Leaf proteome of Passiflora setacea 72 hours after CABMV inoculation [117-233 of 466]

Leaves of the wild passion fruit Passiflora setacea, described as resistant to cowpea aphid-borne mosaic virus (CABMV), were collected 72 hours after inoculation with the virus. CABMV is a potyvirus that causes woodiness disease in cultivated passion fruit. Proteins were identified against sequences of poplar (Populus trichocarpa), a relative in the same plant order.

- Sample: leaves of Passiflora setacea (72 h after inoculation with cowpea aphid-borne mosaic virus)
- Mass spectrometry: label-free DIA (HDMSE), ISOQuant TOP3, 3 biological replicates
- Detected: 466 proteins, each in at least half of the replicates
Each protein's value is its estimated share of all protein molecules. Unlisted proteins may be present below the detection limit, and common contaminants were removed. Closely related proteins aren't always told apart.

Chlorophyll a-b binding protein, chloroplastic (POPTR_001G056700v3): 0.24%; Sucrose synthase (SuSy1): 0.23%; 40S ribosomal protein S12 (POPTR_001G046600v3): 0.23%; Fructose-bisphosphate aldolase (POPTR_011G165000v3): 0.23%; Lactoylglutathione lyase (POPTR_018G084800v3): 0.23%; Chlorophyll a-b binding protein, chloroplastic (POPTR_006G099500v3): 0.22%; Peptidase A1 domain-containing protein (POPTR_003G195500v3): 0.22%; Photosystem I P700 chlorophyll a apoprotein A1 (psaA): 0.22%; Uncharacterized protein (POPTR_013G007000v3): 0.22%, found in 2 of 3; Uncharacterized protein (POPTR_008G042700v3): 0.22%; Vacuolar proton pump subunit B (POPTR_009G137800v3): 0.22%; Dihydrolipoyl dehydrogenase (POPTR_008G100800v3): 0.22%; Photosystem II stability/assembly factor (POPTR_007G071300v3): 0.21%; Fructose-bisphosphate aldolase (POPTR_004G162400v3): 0.21%; 60S acidic ribosomal protein P0 (POPTR_010G191200v3): 0.2%; Malate dehydrogenase (POPTR_009G081600v3): 0.2%; Catalase (POPTR_005G100400v3): 0.19%; Uncharacterized protein (POPTR_015G131100v3): 0.19%; Malate dehydrogenase (POPTR_004G054200v3): 0.19%; Cysteine synthase (POPTR_013G127800v3): 0.19%.
Uncharacterized protein (POPTR_008G149100v3): 0.18%; Clp R domain-containing protein (A9PHQ2): 0.18%; Phosphoglycerate kinase (POPTR_008G084400v3): 0.18%; Ribulose-phosphate 3-epimerase (POPTR_015G062100v3): 0.18%; Ketol-acid reductoisomerase (POPTR_011G052700v3): 0.17%; 20 kDa chaperonin, chloroplastic (POPTR_006G138600v3): 0.17%; RNA helicase (POPTR_003G043700v3): 0.17%; Tubulin alpha chain (POPTR_013G056800v3): 0.17%; Uncharacterized protein (POPTR_007G065700v3): 0.17%; Lipoxygenase (POPTR_001G015500v3): 0.17%; Ribosomal protein L7/L12 C-terminal domain-containing protein (POPTR_001G346100v3): 0.17%; Stromal 70 kDa heat shock-related family protein (POPTR_0022s00530g): 0.17%; Thiamine thiazole synthase, chloroplastic (THI1): 0.17%; Uncharacterized protein (POPTR_012G103000v3): 0.17%; Uncharacterized protein (POPTR_013G009500v3): 0.16%; Heat shock 70 kDa protein (POPTR_003G184000v3): 0.16%; Carbonic anhydrase (A9PEY8): 0.16%; V-type proton ATPase catalytic subunit A (POPTR_008G005000v3): 0.16%; Ribosomal protein L12 (POPTR_018G145200v3): 0.16%; Uncharacterized protein (POPTR_001G320500v3): 0.16%.
Uncharacterized protein (POPTR_004G208100v3): 0.16%; Heat shock 70 kDa protein (POPTR_001G042700v3): 0.16%; Mg-protoporphyrin IX chelatase (POPTR_011G063400v3): 0.16%; Uncharacterized protein (POPTR_005G241100v3): 0.15%; Photosystem I reaction center subunit XI, chloroplastic (POPTR_002G239700v3): 0.15%; Uncharacterized protein (POPTR_015G041600v3): 0.15%; NADH:flavin oxidoreductase/NADH oxidase N-terminal domain-containing protein (POPTR_013G102800v3): 0.15%; NAD(P)-binding domain-containing protein (POPTR_001G244800v3): 0.15%; Uncharacterized protein (POPTR_002G013700v3): 0.15%; Uncharacterized protein (POPTR_003G129500v3): 0.15%; Succinate dehydrogenase [ubiquinone] flavoprotein subunit, mitochondrial (POPTR_005G123900v3): 0.15%; Uncharacterized protein (POPTR_009G082100v3): 0.15%; Tubulin beta chain (POPTR_001G104600v3): 0.14%; Uncharacterized protein (POPTR_004G013200v3): 0.14%; glutamate-1-semialdehyde 2,1-aminomutase (POPTR_015G101100v3): 0.14%; Uncharacterized protein (POPTR_001G286900v3): 0.14%; Uncharacterized protein (POPTR_004G190900v3): 0.14%; Histone H2A (POPTR_005G040700v3): 0.14%; Uncharacterized protein (POPTR_015G112900v3): 0.14%; UDP-arabinopyranose mutase (POPTR_017G099100v3): 0.14%.
Uncharacterized protein (POPTR_011G023900v3): 0.14%; Glucose-1-phosphate adenylyltransferase (POPTR_014G171800v3): 0.14%; Pectin acetylesterase (POPTR_003G046200v3): 0.13%; AAA+ ATPase domain-containing protein (POPTR_014G139500v3): 0.13%; Catalase (POPTR_002G009800v3): 0.13%; Uncharacterized protein (POPTR_011G112700v3): 0.13%; phosphoglycolate phosphatase (POPTR_008G077400v3): 0.13%; Uncharacterized protein (POPTR_004G085400v3): 0.13%; Uncharacterized protein (POPTR_011G113500v3): 0.13%; Phosphoribulokinase (POPTR_003G099400v3): 0.13%; Uncharacterized protein (POPTR_010G136800v3): 0.13%; Uncharacterized protein (POPTR_008G038100v3): 0.13%; Pyruvate dehydrogenase E1 component subunit beta (POPTR_001G061400v3): 0.13%; Succinate dehydrogenase [ubiquinone] flavoprotein subunit, mitochondrial (POPTR_007G026400v3): 0.13%; Malate dehydrogenase (POPTR_008G166800v3): 0.12%; Uroporphyrinogen decarboxylase (POPTR_019G048900v3): 0.12%; Aminomethyltransferase (POPTR_004G009600v3): 0.12%; CBS domain-containing protein (POPTR_013G161500v3): 0.12%; Adenosylhomocysteinase (POPTR_017G059400v3): 0.12%; Uncharacterized protein (POPTR_005G254100v3): 0.12%.
Glutathione peroxidase (POPTR_003G126100v3): 0.12%; Uncharacterized protein (POPTR_011G150700v3): 0.12%; 3-oxoacyl-[acyl-carrier-protein] synthase (POPTR_011G079700v3): 0.11%; Uncharacterized protein (POPTR_006G125500v3): 0.11%; Uncharacterized protein (POPTR_001G042600v3): 0.11%; peptidylprolyl isomerase (POPTR_001G351400v3): 0.11%; Uncharacterized protein (POPTR_003G143600v3): 0.11%; Translation elongation factor EF1B beta/delta subunit guanine nucleotide exchange domain-containing protein (POPTR_012G096400v3): 0.11%; NADP-dependent oxidoreductase domain-containing protein (A9PGV9): 0.11%; Mitochondrial substrate carrier family protein (POPTR_001G004500v3): 0.11%; Plastid lipid-associated protein/fibrillin conserved domain-containing protein (POPTR_004G003200v3): 0.11%; Uncharacterized protein (POPTR_013G006100v3): 0.11%; Enoyl-[acyl-carrier-protein] reductase [NADH], chloroplastic (A9PBH6): 0.11%; Tubulin beta chain (POPTR_009G040200v3): 0.11%; 40S ribosomal protein SA (A9PC77): 0.11%; Uncharacterized protein (POPTR_004G175800v3): 0.1%; Uncharacterized protein (POPTR_003G004700v3): 0.1%; Uncharacterized protein (POPTR_001G307200v3): 0.1%; Tr-type G domain-containing protein (POPTR_005G098100v3): 0.1%; Aconitate hydratase (POPTR_014G153400v3): 0.1%.
Enoyl reductase (ER) domain-containing protein (POPTR_007G143800v3): 0.1%; Lipoxygenase (POPTR_001G015400v3): 0.1%; Uncharacterized protein (POPTR_008G171200v3): 0.1%; fructokinase (POPTR_007G129700v3): 0.1%; Uncharacterized protein (POPTR_014G155200v3): 0.098%; Histidine kinase/HSP90-like ATPase domain-containing protein (POPTR_004G073600v3): 0.098%; Peptidyl-prolyl cis-trans isomerase (POPTR_001G060200v3): 0.098%; Uncharacterized protein (POPTR_013G018000v3): 0.097%; Glycoside hydrolase family 3 N-terminal domain-containing protein (POPTR_008G013700v3): 0.095%; Cell division cycle protein 48 homolog (POPTR_016G091600v3): 0.095%; UTP--glucose-1-phosphate uridylyltransferase (POPTR_004G074400v3): 0.094%; NADP-dependent glyceraldehyde-3-phosphate dehydrogenase (A9PGH7): 0.094%; Fructose-1,6-bisphosphatase, cytosolic (POPTR_002G069000v3): 0.09%; Heat shock 70 kDa protein, mitochondrial (POPTR_009G079700v3): 0.09%; Aconitate hydratase (POPTR_005G108100v3): 0.09%; Uncharacterized protein (POPTR_015G007100v3): 0.089%; Uncharacterized protein (POPTR_013G002200v3): 0.089%.